== Newly synthesized proteins released by human healthy colon organoids [1-412 of 3297] ==

Organoids grown from normal colonic epithelium of patients were fed β-ethynylserine, a threonine analogue that is built into proteins as they are made, for one day. Labelled proteins released into the culture medium were then captured by click chemistry and identified by mass spectrometry, so the list reflects what the epithelial cells themselves produced during that window rather than proteins already in the medium.

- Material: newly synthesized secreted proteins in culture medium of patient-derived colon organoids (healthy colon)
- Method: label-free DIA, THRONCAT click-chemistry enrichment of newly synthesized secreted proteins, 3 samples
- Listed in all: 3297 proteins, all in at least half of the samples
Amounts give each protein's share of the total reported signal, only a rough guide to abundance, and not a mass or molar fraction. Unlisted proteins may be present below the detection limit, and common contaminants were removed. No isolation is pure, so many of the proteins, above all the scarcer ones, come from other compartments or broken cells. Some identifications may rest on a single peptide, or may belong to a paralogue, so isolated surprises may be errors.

symbol	protein	share (ppm)	annotated in
CST3	Cystatin-C	120000	secreted
TIMP1	Metalloproteinase inhibitor 1	57000	secreted
KLK10	Kallikrein-10	47000	secreted
LCN2	Neutrophil gelatinase-associated lipocalin	26000	secreted and cytoplasmic granule lumen
KLK6	Kallikrein-6	19000	secreted and nucleus
S100A9	Protein S100-A9	16000	secreted and cytoplasm
GDF15	Growth/differentiation factor 15	12000	secreted
TFF1	Trefoil factor 1	12000	secreted
MMP1	Interstitial collagenase	11000	secreted and extracellular space
IGFBP2	Insulin-like growth factor-binding protein 2	11000	secreted
GAPDH	Glyceraldehyde-3-phosphate dehydrogenase	10000	cytoplasm and cytosol
CLSTN1	Calsyntenin-1	8800	postsynaptic cell membrane and endoplasmic reticulum
PIGR	Polymeric immunoglobulin receptor	8100	cell membrane and secreted
REG4	Regenerating islet-derived protein 4	7700	secreted
IGFBP4	Insulin-like growth factor-binding protein 4	7700	secreted
SPINK4	Serine protease inhibitor Kazal-type 4	7500	secreted
DSP	Desmoplakin	7100	cell junction and desmosome
JUP	Junction plakoglobin	6000	cell junction and adherens junction
H4C1	Histone H4	6000	nucleus and chromosome
H2AC1.2		5600	
QSOX1	Sulfhydryl oxidase 1	5200	Golgi and secreted
ENO1	Alpha-enolase	5200	cytoplasm and cell membrane
CDH1	Cadherin-1	5100	cell junction and adherens junction
CXCL1	Growth-regulated alpha protein	5000	secreted
SFN.1		4600	
S100A8	Protein S100-A8	4100	secreted and cytoplasm
HSP90AA1.5		4100	
PI3	Elafin	4000	secreted
GAPDH.1		3900	
ACTB	Actin, cytoplasmic 1	3700	cytoplasm and cytoskeleton
PKM	Pyruvate kinase PKM	3700	cytoplasm and nucleus
PCSK9	Proprotein convertase subtilisin/kexin type 9	3600	cytoplasm and secreted
TIMP2	Metalloproteinase inhibitor 2	3500	secreted
HLA-C	HLA class I histocompatibility antigen, C alpha chain	3400	cell membrane and endoplasmic reticulum
HLA-A	HLA class I histocompatibility antigen, A alpha chain	3400	cell membrane and endoplasmic reticulum
NID1	Nidogen-1	3300	secreted and extracellular space
CTNNB1	Catenin beta-1	3300	cytoplasm and nucleus
TRAP1	Heat shock protein 75 kDa, mitochondrial	3300	mitochondrion
ENO1.1		3300	
ANXA2.1		3300	
F11R	Junctional adhesion molecule A	3200	cell junction and tight junction
ANXA2	Annexin A2	3200	secreted and extracellular space
EEF1A1	Elongation factor 1-alpha 1	3200	cytoplasm and nucleus
CXCL1.1		3000	
ACTB.1		3000	
PKP1	Plakophilin-1	2900	cell junction and desmosome
PKLR	Pyruvate kinase PKLR	2900	
MIF	Macrophage migration inhibitory factor	2900	secreted and cytoplasm
HSPB1	Heat shock protein beta-1	2800	cytoplasm and nucleus
PFN1	Profilin-1	2700	cytoplasm and cytoskeleton
APP	Amyloid-beta precursor protein	2600	cell membrane and membrane
LGALS7	Galectin-7	2600	cytoplasm and nucleus
NME1.2		2600	
FABP5	Fatty acid-binding protein 5	2500	cytoplasm and nucleus
H1-2.1		2400	
LAMA1	Laminin subunit alpha-1	2400	secreted and extracellular space
ADAM10	Disintegrin and metalloproteinase domain-containing protein 10	2400	cell membrane and Golgi
HSPA1A.4		2300	
LDHA.1		2300	
MSLN	Mesothelin	2300	cell membrane and Golgi
SERPINB3.1		2200	
TFF2	Trefoil factor 2	2200	secreted
TNFRSF12A	Tumor necrosis factor receptor superfamily member 12A	2200	membrane
LGALS4	Galectin-4	2200	
HNRNPA2B1	Heterogeneous nuclear ribonucleoproteins A2/B1	2200	nucleus and nucleoplasm
H1-1.1		2200	
LMNA	Prelamin-A/C	2200	nucleus and nucleoplasm
LAMC1	Laminin subunit gamma-1	2100	secreted and extracellular space
APOD	Apolipoprotein D	2100	secreted
IGFBP3	Insulin-like growth factor-binding protein 3	2100	secreted and nucleus
YWHAZ	14-3-3 protein zeta/delta	2000	cytoplasm and melanosome
PGK1	Phosphoglycerate kinase 1	2000	cytoplasm and cytosol
TUBA1A.10		2000	
ENO3	Beta-enolase	2000	cytoplasm
TPI1	Triosephosphate isomerase	2000	cytoplasm
MMP7	Matrilysin	2000	secreted and extracellular space
LAMB1	Laminin subunit beta-1	2000	secreted and extracellular space
DKK1	Dickkopf-related protein 1	2000	secreted
HSP90AA1.1		2000	
PRDX2	Peroxiredoxin-2	1900	cytoplasm
DAG1	Dystroglycan 1	1900	secreted and extracellular space
SPINT1	Kunitz-type protease inhibitor 1	1800	secreted and cytoplasm
PRSS23	Serine protease 23	1800	secreted
CFI	Complement factor I	1800	secreted and extracellular space
BLMH	Bleomycin hydrolase	1800	cytoplasm and cytoplasmic granule
ARG1	Arginase-1	1700	cytoplasm and cytoplasmic granule
TFF3	Trefoil factor 3	1700	secreted and extracellular space
GUCA2A	Guanylin	1700	secreted
CFL1.2		1700	
HSPA1A.1		1700	
DKK1.1		1600	
PCBP1	Poly(rC)-binding protein 1	1600	nucleus and cytoplasm
FABP1	Fatty acid-binding protein, liver	1600	cytoplasm
DSG2	Desmoglein-2	1600	cell membrane and cell junction
H2AC1	Histone H2A type 1-A	1600	nucleus and chromosome
PRSS2.2		1600	
SUMO2.1		1500	
LDHB	L-lactate dehydrogenase B chain	1500	cytoplasm and mitochondrion
PRDX6	Peroxiredoxin-6	1400	cytoplasm and lysosome
KRT18	Keratin, type I cytoskeletal 18	1400	nucleus and cytoplasm
CANT1	Soluble calcium-activated nucleotidase 1	1400	endoplasmic reticulum and Golgi
CFL1	Cofilin-1	1400	nucleus and cytoplasm
HSPA1A	Heat shock 70 kDa protein 1A	1400	cytoplasm and nucleus
LCN1.1		1400	
LMAN2	Vesicular integral-membrane protein VIP36	1400	endoplasmic reticulum and Golgi
NOG	Noggin	1400	secreted
HSP90AA1	Heat shock protein HSP 90-alpha	1400	nucleus and cytoplasm
LFNG	Beta-1,3-N-acetylglucosaminyltransferase lunatic fringe	1400	Golgi
GAS6	Growth arrest-specific protein 6	1300	secreted
PGAM1.1		1300	
ACTA1.6		1300	
HSPA1A.3		1300	
PPIB	Peptidyl-prolyl cis-trans isomerase B	1300	virion and endoplasmic reticulum
MMP2.1		1300	
CEACAM5	Cell adhesion molecule CEACAM5	1300	cell membrane and apical cell membrane
SLPI	Antileukoproteinase	1300	secreted
ATP6AP1	V-type proton ATPase subunit S1	1300	endoplasmic reticulum and cytoplasmic vesicle
MUC5B	Mucin-5B	1300	secreted
PEBP1	Phosphatidylethanolamine-binding protein 1	1300	cytoplasm
ECM1	Extracellular matrix protein 1	1300	secreted and extracellular space
SMOC2	SPARC-related modular calcium-binding protein 2	1300	secreted and extracellular space
MYL6.1		1200	
NME1.1		1200	
CXCL3	C-X-C motif chemokine 3	1200	secreted
CCN1	CCN family member 1	1200	secreted
PODXL	Podocalyxin	1200	apical cell membrane and cell projection
EIF5A	Eukaryotic translation initiation factor 5A-1	1200	cytoplasm and nucleus
EEF1A1.1		1200	
HSPA8	Heat shock cognate 71 kDa protein	1200	cytoplasm and melanosome
HSPA1A.9		1200	
LDHA	L-lactate dehydrogenase A chain	1200	cytoplasm
AGRN	Agrin	1200	secreted and extracellular space
AZGP1	Zinc-alpha-2-glycoprotein	1100	secreted
YWHAE	14-3-3 protein epsilon	1100	nucleus and cytoplasm
PLAU	Urokinase-type plasminogen activator	1100	secreted
TGFBI	Transforming growth factor-beta-induced protein ig-h3	1100	secreted and extracellular space
EEF2.1		1100	
YBX1.2		1100	
LGALS3	Galectin-3	1100	cytoplasm and nucleus
PAM	Peptidyl-glycine alpha-amidating monooxygenase	1100	cytoplasmic vesicle and secretory vesicle membrane
H3-3A.1		1000	
SERPINA1.1		1000	
LSR	Lipolysis-stimulated lipoprotein receptor	1000	cell membrane and cell junction
TPM1.3		1000	
TUBA1A.11		990	
HNRNPK	Heterogeneous nuclear ribonucleoprotein K	990	cytoplasm and nucleus
KLK11	Kallikrein-11	970	secreted and Golgi
HSPA5	Endoplasmic reticulum chaperone BiP	970	endoplasmic reticulum and melanosome
HSPA2	Heat shock-related 70 kDa protein 2	960	cytoplasm and cytoskeleton
EEF2	Elongation factor 2	960	cytoplasm and nucleus
MET	Hepatocyte growth factor receptor	960	membrane and secreted
YBX1.1		950	
A2ML1	Alpha-2-macroglobulin-like protein 1	950	secreted
HNRNPD	Heterogeneous nuclear ribonucleoprotein D0	940	nucleus and cytoplasm
HLA-B	HLA class I histocompatibility antigen, B alpha chain	930	cell membrane and endoplasmic reticulum
TWSG1	Twisted gastrulation protein homolog 1	900	secreted
CEACAM1	Cell adhesion molecule CEACAM1	900	cell membrane and lateral cell membrane
GSDMA	Gasdermin-A	890	cytoplasm and perinuclear region
MUCL1	Mucin-like protein 1	890	secreted and membrane
ACTN1.2		890	
TUBA1A.7		890	
HSP90AA1.8		870	
H2AC11	Histone H2A type 1	870	nucleus and chromosome
HSPA2.1		860	
CCN2	CCN family member 2	850	secreted and extracellular space
RNASE1	Ribonuclease pancreatic	840	secreted
RNASET2	Ribonuclease T2	830	secreted and lysosome
ACTN1.3		830	
ABCB6	ATP-binding cassette sub-family B member 6	820	cell membrane and mitochondrion
ZPR1	Zinc finger protein ZPR1	820	nucleus and nucleolus
NUCB1	Nucleobindin-1	810	Golgi and cytoplasm
HSPE1	10 kDa heat shock protein, mitochondrial	810	mitochondrion
PARK7	Parkinson disease protein 7	810	cell membrane and cytoplasm
QPCT	Glutaminyl-peptide cyclotransferase	810	secreted
PLAUR	Urokinase plasminogen activator surface receptor	800	cell membrane and cell projection
AHCY	Adenosylhomocysteinase	800	cytoplasm and melanosome
HSP90AB1	Heat shock protein HSP 90-beta	800	cytoplasm and melanosome
PCBP1.2		800	
GGCT	Gamma-glutamylcyclotransferase	790	
SEMA3B	Semaphorin-3B	780	secreted and endoplasmic reticulum
CAPZA1	F-actin-capping protein subunit alpha-1	780	cytoplasm and cytoskeleton
GGH	Gamma-glutamyl hydrolase	760	secreted and extracellular space
APLP2.1		760	
C11orf54	Ester hydrolase C11orf54	750	nucleus and cytoplasm
S100A11	Protein S100-A11	750	cytoplasm and nucleus
LGALS3BP	Galectin-3-binding protein	750	secreted and extracellular space
DSC2	Desmocollin-2	740	cell membrane and cell junction
NCL	Nucleolin	740	nucleus and nucleolus
SERPINB1	Leukocyte elastase inhibitor	740	secreted and cytoplasm
CLSTN3	Calsyntenin-3	740	postsynaptic cell membrane and endoplasmic reticulum
ALDOA	Fructose-bisphosphate aldolase A	740	cytoplasm and myofibril
NPC2	NPC intracellular cholesterol transporter 2	730	secreted and endoplasmic reticulum
ALDH1A1.1		730	
EIF4A1.2		730	
CKB	Creatine kinase B-type	710	cytoplasm and cytosol
POF1B	Protein POF1B	710	cell junction and tight junction
STC1	Stanniocalcin-1	710	secreted
AFM	Afamin	700	secreted
SDCBP	Syntenin-1	700	cell junction and focal adhesion
PSAP	Prosaposin	700	lysosome and secreted
HNRNPA1	Heterogeneous nuclear ribonucleoprotein A1	700	nucleus and cytoplasm
SERPINB2	Plasminogen activator inhibitor 2	690	cytoplasm and secreted
NCCRP1	F-box only protein 50	690	cytoplasm
FKBP1A	Peptidyl-prolyl cis-trans isomerase FKBP1A	690	cytoplasm and cytosol
BCAM	Basal cell adhesion molecule	680	cell membrane
PSMA6	Proteasome subunit alpha type-6	670	cytoplasm and nucleus
ACTN1	Alpha-actinin-1	670	cytoplasm and cytoskeleton
TUBB4B	Tubulin beta-4B chain	670	cytoplasm and cytoskeleton
CCL15	C-C motif chemokine 15	660	secreted
MINPP1	Multiple inositol polyphosphate phosphatase 1	650	endoplasmic reticulum and secreted
PTK7	Inactive tyrosine-protein kinase 7	650	membrane and cell junction
ARHGDIA	Rho GDP-dissociation inhibitor 1	650	cytoplasm
S100A14	Protein S100-A14	650	cytoplasm
TAGLN2	Transgelin-2	650	
HSPA1A.8		650	
CPE	Carboxypeptidase E	650	cytoplasmic vesicle and secretory vesicle
AGR2.1		640	
CTSB	Cathepsin B	640	lysosome and melanosome
TKT	Transketolase	640	
PGK1.1		640	
SNRPD1	Small nuclear ribonucleoprotein Sm D1	640	cytoplasm and cytosol
NME2.1		630	
CDC34.1		620	
GLO1	Lactoylglutathione lyase	620	
LAMA1.1		620	
HSP90AA1.7		610	
ACTN4	Alpha-actinin-4	610	nucleus and cytoplasm
FMOD	Fibromodulin	610	secreted and extracellular space
CROCC	Rootletin	610	cytoplasm and cytoskeleton
GPI	Glucose-6-phosphate isomerase	600	cytoplasm and secreted
JCHAIN	Immunoglobulin J chain	600	secreted
CTSL	Procathepsin L	600	lysosome and apical cell membrane
TUBB.2		600	
PCMT1	Protein-L-isoaspartate(D-aspartate) O-methyltransferase	590	cytoplasm and cytosol
MDH1	Malate dehydrogenase, cytoplasmic	590	cytoplasm and cytosol
PCBP2.1		580	
ST14	Suppressor of tumorigenicity 14 protein	580	membrane
PSMA5	Proteasome subunit alpha type-5	580	cytoplasm and nucleus
IGFBP1	Insulin-like growth factor-binding protein 1	580	secreted
HNRNPD.1		570	
ATP6AP2	Renin receptor	570	endoplasmic reticulum and lysosome
PDIA3	Protein disulfide-isomerase A3	570	endoplasmic reticulum and melanosome
GBA1	Lysosomal acid glucosylceramidase	570	lysosome
EZR	Ezrin	570	apical cell membrane and cell projection
EIF5A.1		560	
CSTB	Cystatin-B	560	cytoplasm and nucleus
FSTL1	Follistatin-related protein 1	560	secreted
HSP90AB1.2		560	
HSPG2	Basement membrane-specific heparan sulfate proteoglycan core protein	560	secreted and extracellular space
LRG1	Leucine-rich alpha-2-glycoprotein	560	secreted
RPLP2	Large ribosomal subunit protein P2	550	
SFN	14-3-3 protein sigma	550	cytoplasm and nucleus
CDH17	Cadherin-17	550	cell membrane
PVR	Poliovirus receptor	550	cell membrane and secreted
TGFA	Protransforming growth factor alpha	550	secreted and extracellular space
CCT2	T-complex protein 1 subunit beta	550	cytoplasm
MDH2	Malate dehydrogenase, mitochondrial	550	mitochondrion
P4HB	Protein disulfide-isomerase	540	endoplasmic reticulum and melanosome
HAL	Histidine ammonia-lyase	540	
PDIA6	Protein disulfide-isomerase A6	540	endoplasmic reticulum and cell membrane
PTPRG	Receptor-type tyrosine-protein phosphatase gamma	540	membrane
AGR2	Anterior gradient protein 2 homolog	530	secreted and endoplasmic reticulum
CTSH	Pro-cathepsin H	530	lysosome
MUC5AC.1		530	
EZR.1		530	
PRSS22	Brain-specific serine protease 4	530	secreted
SPON1	Spondin-1	520	secreted and extracellular space
CALU	Calumenin	520	endoplasmic reticulum and Golgi
PCBP1.3		520	
CPA4	Carboxypeptidase A4	520	secreted
FUS.1		520	
CLIC1	Chloride intracellular channel protein 1	510	nucleus and cytoplasm
SERPINB6	Serpin B6	510	cytoplasm
TUBB4B.1		510	
S100A16	Protein S100-A16	510	nucleus and nucleolus
VIM	Vimentin	510	cytoplasm and cytoskeleton
CXCL2.1		500	
APLP2	Amyloid beta precursor like protein 2	500	cell membrane and nucleus
INS	Insulin	500	secreted
CLU	Clusterin	500	secreted and cytoplasm
DES	Desmin	500	cytoplasm and myofibril
RPL29	Large ribosomal subunit protein eL29	490	cytoplasm
SOD3	Extracellular superoxide dismutase [Cu-Zn]	490	secreted and extracellular space
HSP90AA1.4		490	
SCGB1D2	Secretoglobin family 1D member 2	490	secreted
FUCA1	Tissue alpha-L-fucosidase	490	lysosome
HTRA1	Serine protease HTRA1	490	cell membrane and secreted
CFB	Complement factor B	490	secreted and cell surface
PRNP		490	
PSMA1	Proteasome subunit alpha type-1	480	cytoplasm and nucleus
VCL	Vinculin	480	cell membrane and cell junction
PPA1	Inorganic pyrophosphatase	480	cytoplasm
FUCA2	Plasma alpha-L-fucosidase	480	secreted
EPPK1.1		480	
NECTIN2	Nectin-2	470	cell membrane
SFPQ	Splicing factor, proline- and glutamine-rich	470	nucleus and cytoplasm
RPS28	Small ribosomal subunit protein eS28	470	cytoplasm and cytosol
RAN	GTP-binding nuclear protein Ran	470	nucleus and cytoplasm
CALM1	Calmodulin-1	470	cytoplasm and cytoskeleton
GDI2	Rab GDP dissociation inhibitor beta	460	cytoplasm and membrane
CTSA	Lysosomal protective protein	460	lysosome
HSPA1A.6		460	
TXNRD1	Thioredoxin reductase 1, cytoplasmic	460	cytoplasm and nucleus
SPINT2	Kunitz-type protease inhibitor 2	450	cell membrane and cytoplasm
CKMT1A	Creatine kinase U-type, mitochondrial	450	mitochondrion
CDH3	Cadherin-3	450	cell membrane
NME1	Nucleoside diphosphate kinase A	450	cytoplasm and nucleus
GM2A	Ganglioside GM2 activator	440	lysosome
EEF1D	Elongation factor 1-delta	440	nucleus
RARRES2	Retinoic acid receptor responder protein 2	430	secreted
PCBP2	Poly(rC)-binding protein 2	430	nucleus and cytoplasm
HSP90AA1.2		430	
RPSA.1		430	
CALM1.2		430	
PSMB6	Proteasome subunit beta type-6	430	cytoplasm and nucleus
PSMA7	Proteasome subunit alpha type-7	430	cytoplasm and nucleus
CAP1	Adenylyl cyclase-associated protein 1	430	cell membrane
MIX23	Protein MIX23	420	
ALYREF	THO complex subunit 4	420	nucleus and cytoplasm
HSP90AB1.1		420	
EPCAM	Epithelial cell adhesion molecule	410	lateral cell membrane and cell junction
SULF2	Extracellular sulfatase Sulf-2	410	endoplasmic reticulum and Golgi
UBA1	Ubiquitin-like modifier-activating enzyme 1	410	cytoplasm and mitochondrion
RANBP1	Ran-specific GTPase-activating protein	410	
EIF6	Eukaryotic translation initiation factor 6	410	cytoplasm and nucleus
CTSC	Dipeptidyl peptidase 1	410	lysosome
UBE2V1.1		410	
ACLY	ATP-citrate synthase	400	cytoplasm and cytosol
LAMB4	Laminin subunit beta-4	400	secreted and extracellular space
SRSF2.1		400	
ADAM15	Disintegrin and metalloproteinase domain-containing protein 15	400	endomembrane system and cell junction
NUDT5	ADP-sugar pyrophosphatase	400	nucleus
NUTF2	Nuclear transport factor 2	400	cytoplasm and cytosol
DIABLO	Diablo IAP-binding mitochondrial protein	400	mitochondrion and cytoplasm
MICA	MHC class I polypeptide-related sequence A	400	cell membrane and cytoplasm
NME2P1	Putative nucleoside diphosphate kinase	400	
ACTN1.1		390	
RNASE4	Ribonuclease 4	390	secreted
TPM3	Tropomyosin alpha-3 chain	390	cytoplasm and cytoskeleton
CST6	Cystatin-M	390	secreted
MYL12A	Myosin regulatory light chain 12A	390	
EEF1G	Elongation factor 1-gamma	390	
TUBB.1		390	
THBS2	Thrombospondin-2	390	
ADAM9	Disintegrin and metalloproteinase domain-containing protein 9	390	cell membrane and secreted
CEMIP	Cell migration-inducing and hyaluronan-binding protein	380	nucleus and cytoplasm
EPHA2	Ephrin type-A receptor 2	380	cell membrane and cell projection
NID1.1		370	
HNRNPH1.1		370	
COL6A1	Collagen alpha-1(VI) chain	370	secreted and extracellular space
TUBB	Tubulin beta chain	370	cytoplasm and cytoskeleton
SET.1		370	
YWHAG	14-3-3 protein gamma	370	cytoplasm and cytosol
SET	Protein SET	370	cytoplasm and cytosol
HSP90AA1.3		370	
HEXB	Beta-hexosaminidase subunit beta	360	lysosome and cytoplasmic vesicle
PDLIM1	PDZ and LIM domain protein 1	360	cytoplasm and cytoskeleton
UBE2D2	Ubiquitin-conjugating enzyme E2 D2	360	
PRAP1	Proline-rich acidic protein 1	360	secreted and endoplasmic reticulum
MOB1A	MOB kinase activator 1A	360	
DES.1		350	
PLOD3	Multifunctional procollagen lysine hydroxylase and glycosyltransferase LH3	350	rough endoplasmic reticulum and endoplasmic reticulum
MYL6	Myosin light polypeptide 6	350	
PSMA7.1		350	
AVIL	Advillin	350	cytoplasm and cytoskeleton
PCNA	Proliferating cell nuclear antigen	350	nucleus
ANXA1	Annexin A1	340	nucleus and cytoplasm
UBE2N	Ubiquitin-conjugating enzyme E2 N	340	nucleus and cytoplasm
ADAM17	Disintegrin and metalloproteinase domain-containing protein 17	340	cell membrane
FAM3C	Protein FAM3C	340	secreted and cytoplasmic vesicle
CCL24	C-C motif chemokine 24	340	secreted
HSP90B1	Endoplasmin	340	endoplasmic reticulum and sarcoplasmic reticulum lumen
YWHAB	14-3-3 protein beta/alpha	340	cytoplasm and melanosome
H1-5	Histone H1.5	340	nucleus and chromosome
RAB10.1		340	
CALM1.1		340	
ALDH2	Aldehyde dehydrogenase, mitochondrial	340	mitochondrion
HSP90AB4P	Putative heat shock protein HSP 90-beta 4	330	cytoplasm
CD44	CD44 antigen	330	cell membrane and cell projection
DDR1	Epithelial discoidin domain-containing receptor 1	330	cell membrane and secreted
EEF1B2	Elongation factor 1-beta	330	
ACTN1.4		330	
YWHAQ	14-3-3 protein theta	330	cytoplasm
GDI1.1		330	
PGAM1	Phosphoglycerate mutase 1	320	
UBE2N.1		320	
CBR1	Carbonyl reductase [NADPH] 1	320	cytoplasm
COL18A1	Collagen alpha-1(XVIII) chain	320	secreted and extracellular space
GLRX	Glutaredoxin-1	320	cytoplasm
CAPZB	F-actin-capping protein subunit beta	320	cytoplasm and cytoskeleton
CSRP1	Cysteine and glycine-rich protein 1	320	nucleus
ALDH1A1.2		310	
SMOC1	SPARC-related modular calcium-binding protein 1	310	secreted and extracellular space
FSCN1	Fascin	310	cytoplasm and cytosol
ANXA3	Annexin A3	310	
VCP	Transitional endoplasmic reticulum ATPase	310	cytoplasm and cytosol
FLNA	Filamin-A	310	cytoplasm and cell cortex
SRI	Sorcin	310	cytoplasm and sarcoplasmic reticulum membrane
TUBB.9		310	
CXCL16	C-X-C motif chemokine 16	300	cell membrane and secreted
ACTN4.1		300	
CTSZ	Cathepsin Z	300	lysosome
OAF	Out at first protein homolog	300	
STIP1	Stress-induced-phosphoprotein 1	300	cytoplasm and nucleus
S100P	Protein S100-P	300	nucleus and cytoplasm
PSMB1	Proteasome subunit beta type-1	300	cytoplasm and nucleus
TALDO1	Transaldolase	300	nucleus and cytoplasm
RAET1L.1		300	
SH3BGRL3	SH3 domain-binding glutamic acid-rich-like protein 3	300	cytoplasm and cytosol
RPS20	Small ribosomal subunit protein uS10	290	cytoplasm
NCR3LG1	Natural cytotoxicity triggering receptor 3 ligand 1	290	cell membrane
ARF1.1		290	

Cystatin C, TIMP1, kallikrein 10, LCN2 and kallikrein 6 lead the list, together with mucosal defence and secretory-lineage products such as TFF1, REG4, SPINK4 and the polymeric immunoglobulin receptor. Intracellular proteins such as actins, GAPDH, enolase and histones also appear. They probably reach the medium through normal cell turnover, because this list is not restricted to proteins annotated as secreted.